## PPM1A protein-serine/threonine phosphatase, Macaca fascicularis

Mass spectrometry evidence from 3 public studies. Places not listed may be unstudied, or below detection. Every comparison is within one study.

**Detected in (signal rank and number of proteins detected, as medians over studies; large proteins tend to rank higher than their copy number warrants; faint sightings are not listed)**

• cerebral cortex | rank 860 of 5300 (1 study)
• spinal cord | rank 1000 of 5200 (1 study)
• liver | rank 1700 of 4300 (1 study)

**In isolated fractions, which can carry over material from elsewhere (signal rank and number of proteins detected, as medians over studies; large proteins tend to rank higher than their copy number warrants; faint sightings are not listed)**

• cerebral cortex, synaptosomes | rank 2200 of 7900 (1 study)